**Mycolicibacterium smegmatis glyA Serine hydroxymethyltransferase**

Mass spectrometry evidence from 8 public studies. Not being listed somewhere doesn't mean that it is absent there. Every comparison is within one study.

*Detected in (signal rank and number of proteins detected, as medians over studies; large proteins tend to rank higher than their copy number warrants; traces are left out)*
- cultured cells | rank 110 of 2800 (7 studies, 39 to 370)

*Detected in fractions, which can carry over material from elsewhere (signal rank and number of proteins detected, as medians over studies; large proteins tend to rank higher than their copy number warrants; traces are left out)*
- cultured cells, soluble fraction | rank 62 of 1600 (1 study)
- cultured cells, ribosomes | rank 250 of 3100 (1 study)